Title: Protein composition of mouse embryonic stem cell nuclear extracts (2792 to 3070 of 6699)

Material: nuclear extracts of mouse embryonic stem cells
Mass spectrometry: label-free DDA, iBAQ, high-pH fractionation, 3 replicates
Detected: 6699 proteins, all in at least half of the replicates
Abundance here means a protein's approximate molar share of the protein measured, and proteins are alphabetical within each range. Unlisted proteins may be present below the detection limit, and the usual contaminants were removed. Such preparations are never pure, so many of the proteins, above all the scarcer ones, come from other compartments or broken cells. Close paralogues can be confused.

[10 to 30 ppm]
gene_name	description	known_location
Abcc4	ATP-binding cassette sub-family C member 4	basolateral cell membrane and apical cell membrane
Acads	Short-chain specific acyl-CoA dehydrogenase, mitochondrial	mitochondrion
Acadvl	Very long-chain specific acyl-CoA dehydrogenase, mitochondrial	mitochondrion
Acbd3	Golgi resident protein GCP60	Golgi and mitochondrion
Acbd4	Acyl-Coenzyme A binding domain containing 4	
Acbd5	Acyl-CoA-binding domain-containing protein 5	peroxisome
Adh5	Alcohol dehydrogenase class-3	cytoplasm
Ajuba	LIM domain-containing protein ajuba	cytoplasm and cytoskeleton
Alyreffm17	Aly/REF export factor family member 11	
Anapc13	Anaphase-promoting complex subunit 13	nucleus
Ap1g1	AP-1 complex subunit gamma-1	Golgi and cytoplasmic vesicle
Ap3b1	AP-3 complex subunit beta-1	cytoplasmic vesicle and clathrin-coated vesicle membrane
Ap3d1	AP-3 complex subunit delta-1	cytoplasm and Golgi
Arxes2/Arxes1	Adipocyte-related X-chromosome expressed sequence 2	endoplasmic reticulum
Ass1	Argininosuccinate synthase	cytoplasm and cytosol
Atf7	Cyclic AMP-dependent transcription factor ATF-7	nucleus and nucleoplasm
Atxn7l3	Ataxin-7-like protein 3	nucleus
AU018091	Expressed sequence AU018091	
Aup1	Lipid droplet-regulating VLDL assembly factor AUP1	endoplasmic reticulum and lipid droplet
Bag4	BAG family molecular chaperone regulator 4	cytoplasm
Baiap2	BAR/IMD domain-containing adapter protein 2	cytoplasm and membrane
Bet1l	BET1-like protein	Golgi
Bicra	BRD4-interacting chromatin-remodeling complex-associated protein	nucleus
Brpf1	Peregrin	nucleus and chromosome
Ca2	Carbonic anhydrase 2	cytoplasm and cell membrane
Cad	Multifunctional protein CAD	cytoplasm and nucleus
Cars1	Cysteine--tRNA ligase, cytoplasmic	cytoplasm
Cbr1	Carbonyl reductase [NADPH] 1	cytoplasm
Cc2d1a	Coiled-coil and C2 domain-containing protein 1A	cytoplasm and nucleus
Ccdc14	Coiled-coil domain-containing protein 14	cytoplasm and cytoskeleton
Ccdc97	Coiled-coil domain-containing protein 97	nucleus
Ccnl2	Cyclin-L2	nucleus and nucleoplasm
Cdc42bpb	Serine/threonine-protein kinase MRCK beta	cytoplasm and cell membrane
Cdc6	Cell division control protein 6 homolog	nucleus and cytoplasm
Cdca3	Cell division cycle-associated protein 3	cytoplasm and cytosol
Cdca7l	Cell division cycle-associated 7-like protein	cytoplasm and nucleus
Cdk5rap2	CDK5 regulatory subunit-associated protein 2	cytoplasm and cytoskeleton
Cenpp	Centromere protein P	nucleus and chromosome
Cep63	Centrosomal protein of 63 kDa	cytoplasm and cytoskeleton
Chchd10	Coiled-coil-helix-coiled-coil-helix domain containing 10	
Chmp2b	Charged multivesicular body protein 2b	cytoplasm and cytosol
Cks2	Cyclin-dependent kinases regulatory subunit 2	
Clptm1	Putative lipid scramblase CLPTM1	membrane
Cnot8	CCR4-NOT transcription complex subunit 8	cytoplasm and nucleus
Cnpy2	Protein canopy homolog 2	endoplasmic reticulum
Cobl	Protein cordon-bleu	cell membrane and cytoplasm
Colgalt1	Procollagen galactosyltransferase 1	endoplasmic reticulum
Commd2	COMM domain-containing protein 2	cytoplasm
Cpne1	Copine-1	nucleus and cytoplasm
Csnk1g3	Casein kinase I isoform gamma-3	cytoplasm
Cul2	Cullin-2	nucleus
Cxxc5	CXXC-type zinc finger protein 5	nucleus and cytoplasm
Cybc1	Cytochrome b-245 chaperone 1	endoplasmic reticulum
Dcps	m7GpppX diphosphatase	cytoplasm and nucleus
Dctn3	Dynactin subunit 3	cytoplasm and cytoskeleton
Dcun1d5	DCN1-like protein 5	nucleus and cytoplasm
Ddx28	Probable ATP-dependent RNA helicase DDX28	nucleus and mitochondrion
Dhx35	Probable ATP-dependent RNA helicase DHX35	
Dhx40	Probable ATP-dependent RNA helicase DHX40	
Dlg3	Disks large homolog 3	
Dnaaf10	Dynein axonemal assembly factor 10	dynein axonemal particle
Dnajb12	DnaJ homolog subfamily B member 12	endoplasmic reticulum and nucleus
Dnajc19	Mitochondrial import inner membrane translocase subunit TIM14	mitochondrion
Dnm1l	Dynamin-1-like protein	cytoplasm and cytosol
Dsn1	Kinetochore-associated protein DSN1 homolog	nucleus and chromosome
Dut	Deoxyuridine 5'-triphosphate nucleotidohydrolase	nucleus
Dync1li2	Cytoplasmic dynein 1 light intermediate chain 2	cytoplasm and cytoskeleton
E2f4	Transcription factor E2F4	nucleus
Eci2	Enoyl-CoA delta isomerase 2	mitochondrion and peroxisome
Ehd4	EH domain-containing protein 4	early endosome membrane and recycling endosome membrane
Elp1	Elongator complex protein 1	cytoplasm and nucleus
Emb	Embigin	cell membrane and synapse
Emc4	ER membrane protein complex subunit 4	endoplasmic reticulum
Epb41	Protein 4.1	nucleus and cytoplasm
Epc1	Enhancer of polycomb homolog 1	nucleus and cytoplasm
Epha2	Ephrin type-A receptor 2	cell membrane and cell projection
Ermp1	Endoplasmic reticulum metallopeptidase 1	endoplasmic reticulum
Exoc3	Exocyst complex component 3	cytoplasm and perinuclear region
Exoc4	Exocyst complex component 4	midbody and midbody ring
Fam107b	Protein FAM107B	
Fam111a	Serine protease FAM111A	nucleus and chromosome
Fancd2	Fanconi anemia group D2 protein homolog	nucleus
Fastkd2	FAST kinase domain-containing protein 2, mitochondrial	mitochondrion
Fbxo38	F-box only protein 38	cytoplasm and cytosol
Fkbp5	Peptidyl-prolyl cis-trans isomerase FKBP5	cytoplasm and nucleus
Flnc	Filamin-C	cytoplasm and membrane
Flywch1	FLYWCH-type zinc finger-containing protein 1	nucleus and chromosome
Foxd3	Forkhead box protein D3	nucleus
Foxn3	Forkhead box protein N3	nucleus
Foxp4	Forkhead box protein P4	nucleus
Gcdh	Glutaryl-CoA dehydrogenase, mitochondrial	mitochondrion
Gclm	Glutamate--cysteine ligase regulatory subunit	
Gemin2	Gem-associated protein 2	nucleus and gem
Gemin4	Gem (Nuclear organelle) associated protein 4	
Gfm1	Elongation factor G, mitochondrial	mitochondrion
Gkap1	G kinase-anchoring protein 1	Golgi
Glipr2	Golgi-associated plant pathogenesis-related protein 1	Golgi
Gm6871	Predicted gene 6871	
Gna11	Guanine nucleotide-binding protein subunit alpha-11	cell membrane and cytoplasm
Golt1b	Vesicle transport protein GOT1B	Golgi
Grb7	Growth factor receptor-bound protein 7	cytoplasm and cell projection
Grk6	G protein-coupled receptor kinase 6	membrane
Grtp1	Growth hormone-regulated TBC protein 1	
Gse1	Genetic suppressor element 1	
Gtpbp10	GTP-binding protein 10	nucleus and nucleolus
Gzf1	GDNF-inducible zinc finger protein 1	nucleus and cytoplasm
Hars1	Histidine--tRNA ligase, cytoplasmic	cytoplasm
Haspin	Serine/threonine-protein kinase haspin	nucleus and chromosome
Hax1	HCLS1-associated protein X-1	mitochondrion and endoplasmic reticulum
Hexa	Beta-hexosaminidase subunit alpha	lysosome
Hmbox1	Homeobox-containing protein 1	nucleus and cytoplasm
Hnrnpul1	Heterogeneous nuclear ribonucleoprotein U-like protein 1	nucleus
Hook1	Protein Hook homolog 1	cytoplasm and cytoskeleton
Icam1	Intercellular adhesion molecule 1	membrane
Ice1	Little elongation complex subunit 1	nucleus and cajal body
Ice2	Little elongation complex subunit 2	nucleus
Igbp1	Immunoglobulin-binding protein 1	cytoplasm
Itgb3bp	Centromere protein R	nucleus and chromosome
Itsn2	Intersectin-2	cytoplasm
Klf13	Krueppel-like factor 13	nucleus
Lamp1	Lysosome-associated membrane glycoprotein 1	lysosome and endosome membrane
Lin54	Protein lin-54 homolog	nucleus
Lin9	Protein lin-9 homolog	nucleus and nucleoplasm
Lman2	Vesicular integral-membrane protein VIP36	Golgi
Lrch2	Leucine-rich repeat and calponin homology domain-containing protein 2	
M6pr	Cation-dependent mannose-6-phosphate receptor	lysosome
Magt1	Dolichyl-diphosphooligosaccharide--protein glycosyltransferase subunit MAGT1	cell membrane and endoplasmic reticulum
Marchf5	E3 ubiquitin-protein ligase MARCHF5	mitochondrion and endoplasmic reticulum
Mark2	Serine/threonine-protein kinase MARK2	cell membrane and lateral cell membrane
Mat2b	Methionine adenosyltransferase 2 subunit beta	
Me2	NAD-dependent malic enzyme, mitochondrial	mitochondrion
Mecr	Enoyl-[acyl-carrier-protein] reductase, mitochondrial	mitochondrion
Med14	Mediator of RNA polymerase II transcription subunit 14	nucleus
Med25	Mediator of RNA polymerase II transcription subunit 25	nucleus
Mlh1	DNA mismatch repair protein Mlh1	nucleus and chromosome
Mogs	Mannosyl-oligosaccharide glucosidase	endoplasmic reticulum
Morc1	MORC family CW-type zinc finger protein 1	nucleus
Mpp1	55 kDa erythrocyte membrane protein	cell membrane and cell projection
Mreg	Melanoregulin	apical cell membrane and melanosome membrane
Mrnip	MRN complex-interacting protein	nucleus and nucleoplasm
Mrpl33	Large ribosomal subunit protein bL33m	mitochondrion
Mrpl47	Large ribosomal subunit protein uL29m	mitochondrion
Mrpl48	Large ribosomal subunit protein mL48	mitochondrion
Mrps14	Small ribosomal subunit protein uS14m	mitochondrion
Mrps18a	Large ribosomal subunit protein mL66	mitochondrion
Mrps6	Small ribosomal subunit protein bS6m	mitochondrion
Myo5a	Unconventional myosin-Va	
N4bp3	NEDD4-binding protein 3	cytoplasmic vesicle and cell projection
Naa30	N-alpha-acetyltransferase 30	cytoplasm and nucleus
Nabp1	SOSS complex subunit B2	nucleus
Nedd1	Protein NEDD1	cytoplasm and cytoskeleton
Nf2	Merlin	cell membrane and cell projection
Nipsnap1	Protein NipSnap homolog 1	mitochondrion
Noa1	Nitric oxide-associated protein 1	mitochondrion
Npepps	Puromycin-sensitive aminopeptidase	cytoplasm and cytosol
Nr5a2	Nuclear receptor subfamily 5 group A member 2	nucleus and chromosome
Nutf2	Nuclear transport factor 2	cytoplasm and cytosol
Ogfod3	2-oxoglutarate and iron-dependent oxygenase domain-containing protein 3	membrane
Osbpl1a	Oxysterol-binding protein-related protein 1	late endosome
Pacsin2	Protein kinase C and casein kinase substrate in neurons protein 2	cytoplasm and cytoskeleton
Palld	Palladin	cytoplasm and cytoskeleton
Papola	Poly(A) polymerase alpha	nucleus
Patl1	Protein PAT1 homolog 1	cytoplasm and p-body
Pc	Pyruvate carboxylase, mitochondrial	mitochondrion
Pcbp3	Poly(rC)-binding protein 3	cytoplasm
Pdcd7	Programmed cell death protein 7	nucleus
Pdlim1	PDZ and LIM domain protein 1	cytoplasm and cytoskeleton
Pfdn4	Prefoldin subunit 4	
Pgap1	GPI inositol-deacylase	endoplasmic reticulum
Pgd	6-phosphogluconate dehydrogenase, decarboxylating	cytoplasm
Pkp2	Plakophilin-2	nucleus and cell junction
Pkp4	Plakophilin-4	cell junction and desmosome
Plcb3	1-phosphatidylinositol 4,5-bisphosphate phosphodiesterase beta-3	cytoplasm and membrane
Pola2	DNA polymerase alpha subunit B	nucleus
Polr3g	DNA-directed RNA polymerase III subunit RPC7	nucleus and cytoplasm
Polrmt	DNA-directed RNA polymerase, mitochondrial	mitochondrion
Ppif	Peptidyl-prolyl cis-trans isomerase F, mitochondrial	mitochondrion
Ppip5k2	Inositol hexakisphosphate and diphosphoinositol-pentakisphosphate kinase 2	cytoplasm and cytosol
Ppp4r3a	Serine/threonine-protein phosphatase 4 regulatory subunit 3A	cytoplasm and cytoskeleton
Prune1	Exopolyphosphatase PRUNE1	cytoplasm and nucleus
Psma3	Proteasome subunit alpha type-3	cytoplasm and nucleus
Psma4	Proteasome subunit alpha type-4	cytoplasm and nucleus
Psma6	Proteasome subunit alpha type-6	cytoplasm and nucleus
Psmb3	Proteasome subunit beta type-3	cytoplasm and nucleus
Psmb4	Proteasome subunit beta type-4	cytoplasm and nucleus
Psmd8	26S proteasome non-ATPase regulatory subunit 8	
Ptdss2	Phosphatidylserine synthase 2	endoplasmic reticulum and membrane
Pus1	Pseudouridylate synthase 1 homolog	nucleus and cytoplasm
Q5XFZ0	UPF0711 protein C18orf21 homolog	
Q80X32	UPF0461 protein C5orf24 homolog	
Rab18	Ras-related protein Rab-18	endoplasmic reticulum and Golgi
Rab2a	Ras-related protein Rab-2A	endoplasmic reticulum and melanosome
Rab9a	Ras-related protein Rab-9A	cell membrane and endoplasmic reticulum
Rbm15b	Putative RNA-binding protein 15B	nucleus and nucleoplasm
Rnaseh2c	Ribonuclease H2 subunit C	nucleus
Rsbn1l	Round spermatid basic protein 1-like	
Sall2	Sal-like protein 2	nucleus
Sar1a	Small COPII coat GTPase SAR1A	endoplasmic reticulum and Golgi
Sbno1	Protein strawberry notch homolog 1	nucleus
Sec11c	Signal peptidase complex catalytic subunit SEC11C	endoplasmic reticulum
Secisbp2	Selenocysteine insertion sequence-binding protein 2	cytoplasm and nucleus
Selenoi	Ethanolaminephosphotransferase 1	endoplasmic reticulum
Senp2	Sentrin-specific protease 2	nucleus and nuclear pore complex
Serpinh1	Serpin H1	endoplasmic reticulum
Shprh	E3 ubiquitin-protein ligase SHPRH	
Sin3b	Paired amphipathic helix protein Sin3b	nucleus
Six4	Homeobox protein SIX4	nucleus and cytoplasm
Slc25a15	Mitochondrial ornithine transporter 1	mitochondrion
Slc27a2	Long-chain fatty acid transport protein 2	endoplasmic reticulum and peroxisome
Slc29a1	Equilibrative nucleoside transporter 1	basolateral cell membrane and apical cell membrane
Smap	Small acidic protein	
Smarca1	SWI/SNF-related matrix-associated actin-dependent regulator of chromatin subfamily A member 1	nucleus
Snf8	Vacuolar-sorting protein SNF8	cytoplasm and endosome membrane
Snrnp48	U11/U12 small nuclear ribonucleoprotein 48 kDa protein	nucleus
Snx16	Sorting nexin-16	early endosome membrane and late endosome membrane
Snx5	Sorting nexin-5	endosome and early endosome
Soat1	Sterol O-acyltransferase 1	endoplasmic reticulum
Sorbs1	Sorbin and SH3 domain-containing protein 1	cell junction and adherens junction
Stat3	Signal transducer and activator of transcription 3	cytoplasm and nucleus
Stim1	Stromal interaction molecule 1	cell membrane and endoplasmic reticulum
Stx18	Syntaxin-18	endoplasmic reticulum and Golgi
Suclg2	Succinate--CoA ligase [GDP-forming] subunit beta, mitochondrial	mitochondrion
Sumo3	Small ubiquitin-related modifier 3	cytoplasm and nucleus
Supt4h1b/Supt4h1a	Transcription elongation factor SPT4-B	nucleus
Svil	Supervillin	cell membrane and cytoplasm
Taf11	Transcription initiation factor TFIID subunit 11	nucleus
Taf1b	TATA box-binding protein-associated factor RNA polymerase I subunit B	nucleus and nucleolus
Taf1d	TATA box-binding protein-associated factor RNA polymerase I subunit D	nucleus
Taf3	Transcription initiation factor TFIID subunit 3	nucleus
Tanc1	Protein TANC1	
Tax1bp3	Tax1-binding protein 3	cytoplasm and nucleus
Tcf25	Ribosome quality control complex subunit TCF25	nucleus and cytoplasm
Tcf7	Transcription factor 7	nucleus
Tdp2	Tyrosyl-DNA phosphodiesterase 2	nucleus and pml body
Tgif2	Homeobox protein TGIF2	nucleus
Timm10	Mitochondrial import inner membrane translocase subunit Tim10	mitochondrion
Timm22	Mitochondrial import inner membrane translocase subunit Tim22	mitochondrion
Timm8b	Mitochondrial import inner membrane translocase subunit Tim8 B	mitochondrion
Tmed4	Transmembrane emp24 domain-containing protein 4	endoplasmic reticulum
Tmem205	Transmembrane protein 205	membrane
Tnfrsf22	Tumor necrosis factor receptor superfamily, member 22	
Tnpo2	Transportin-2	cytoplasm and nucleus
Tomm34	Mitochondrial import receptor subunit TOM34	cytoplasm and mitochondrion
Tor1aip1	Torsin-1A-interacting protein 1	nucleus
Tpst1	Protein-tyrosine sulfotransferase 1	Golgi
Traf4	TNF receptor-associated factor 4	cytoplasm and nucleus
Tsfm	Elongation factor Ts, mitochondrial	mitochondrion
Ttc39b	Tetratricopeptide repeat protein 39B	
Tuba4a	Tubulin alpha-4A chain	cytoplasm and cytoskeleton
Tubb3	Tubulin beta-3 chain	cytoplasm and cytoskeleton
Twf1	Twinfilin-1	cytoplasm and cytoskeleton
Uaca	Uveal autoantigen with coiled-coil domains and ankyrin repeats	nucleus and cytoplasm
Ubqln2	Ubiquilin-2	cytoplasm and nucleus
Uqcc1	Ubiquinol-cytochrome c reductase complex assembly factor 1	mitochondrion and cytoplasmic vesicle
Uqcr10	Cytochrome b-c1 complex subunit 9	mitochondrion
Usp1	Ubiquitin carboxyl-terminal hydrolase 1	nucleus
Vamp7	Vesicle-associated membrane protein 7	cytoplasmic vesicle and secretory vesicle membrane
Vps26b	Vacuolar protein sorting-associated protein 26B	cytoplasm and membrane
Washc4	WASH complex subunit 4	early endosome
Wdr45b	WD repeat domain phosphoinositide-interacting protein 3	preautophagosomal structure and lysosome
Wrnip1	ATPase WRNIP1	nucleus and cytoplasm
Xpo5	Exportin-5	nucleus and cytoplasm
Zbtb11	Zinc finger and BTB domain-containing protein 11	nucleus and nucleolus
Zcrb1	Zinc finger CCHC-type and RNA-binding motif-containing protein 1	nucleus and nucleoplasm
Zfp280b	Zinc finger protein 280B	
Zfp62	Zinc finger protein 62	nucleus
Zfp91	E3 ubiquitin-protein ligase ZFP91	nucleus
Zfp980	Zinc finger protein 980	
Zmat3	Zinc finger matrin-type protein 3	nucleus and nucleolus
Znf131	Zinc finger protein 131	nucleus
Znf148	Zinc finger protein 148	nucleus
Znf385a	Zinc finger protein 385A	cytoplasm and nucleus
Znf654	Zinc finger protein 654	nucleus
Znf687	Zinc finger protein 687	cytoplasm and nucleus
Znf771	Zinc finger protein 771	nucleus
Zrsr2	U2 small nuclear ribonucleoprotein auxiliary factor 35 kDa subunit-related protein 2	nucleus
Zscan25	Zinc finger and SCAN domain containing 25	
Zscan4f	Zinc finger and SCAN domain containing protein 4F	nucleus and chromosome
Zzz3	ZZ-type zinc finger-containing protein 3	nucleus